== Saccharomyces cerevisiae AIM14 Probable metalloreductase AIM14 [P53109] ==

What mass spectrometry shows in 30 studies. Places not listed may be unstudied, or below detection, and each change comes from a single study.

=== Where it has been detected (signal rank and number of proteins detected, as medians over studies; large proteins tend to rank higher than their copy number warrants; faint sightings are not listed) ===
* colonies  #1600 of 2500 (1 study)
* cultured cells  #2300 of 3900 (21 studies, middle half 1900 to 2600)

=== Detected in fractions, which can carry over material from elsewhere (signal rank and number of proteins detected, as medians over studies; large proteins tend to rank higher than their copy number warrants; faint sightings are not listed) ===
* cultured cells, ER membranes, Rtn1 immunoisolation  #470 of 2300 (1 study)
* cultured cells, ER membranes, Elo3 immunoisolation  #470 of 2100 (1 study)
* cultured cells, 24,000 g pellet  #640 of 3400 (1 study)
* cultured cells, carbonate-washed membranes  #610 of 2900 (1 study)
* cultured cells, 12,000 g pellet  #820 of 3600 (1 study)

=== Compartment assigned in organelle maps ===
* endoplasmic reticulum  yeast cells
* Golgi apparatus  yeast cells

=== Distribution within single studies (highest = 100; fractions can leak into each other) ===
* fractions of cultured cells: carbonate-washed membranes 100, ER membranes, Rtn1 immunoisolation 89, crude membranes 42, whole 12
* fractions of cultured cells: 24,000 g pellet 100, 12,000 g pellet 85, 78,000 g pellet 36, 6,000 g pellet 34, down to 3,000 g pellet 22

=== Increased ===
* tunicamycin (4 h) vs untreated — wild-type Saccharomyces cerevisiae cells grown in SCD medium — 2.3x (n=4)
* tunicamycin (4 h) vs untreated, in rpn4 deletion cells — wild-type Saccharomyces cerevisiae cells grown in SCD medium — 1.8x (n=4)
* ethanol vs glucose as carbon source, wild type — Saccharomyces cerevisiae cells — quantified only in WT ethanol (n=4)
* vps1 deletion vs wild type — vacuoles isolated from Saccharomyces cerevisiae cells — 5x (n=3)

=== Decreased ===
* nitrogen limitation (C/N 50) vs carbon limitation — Saccharomyces cerevisiae chemostat cultures at dilution rate 0.2 per hour — 1.4x (n=2)
* 42 °C for 60 min vs 25 °C, Hsf1-depleted Msn2/4-deleted cells — Saccharomyces cerevisiae cells — 1.8x (n=3)
* 2 h recovery vs YPE growth, wild type — Saccharomyces cerevisiae cells — 1.6x (n=3)
* atg13 deletion vs wild type, both under nitrogen starvation — Saccharomyces cerevisiae W303-derived yeast cells — 1.5x (n=3)
* desiccated and rehydrated soluble fraction vs total lysate — clarified lysate of Saccharomyces cerevisiae BY4742 cells from log-phase culture — 1.6x (n=3)

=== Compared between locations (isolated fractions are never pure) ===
* Elo3-isolated ER membranes vs whole cell lysate — Saccharomyces cerevisiae cells expressing Elo3 bait grown in SCD complete medium — 21x higher (n=3)
* Rtn1-isolated ER membranes vs whole cell lysate — Saccharomyces cerevisiae cells expressing Rtn1 bait grown in SCD complete medium — 20x higher (n=3)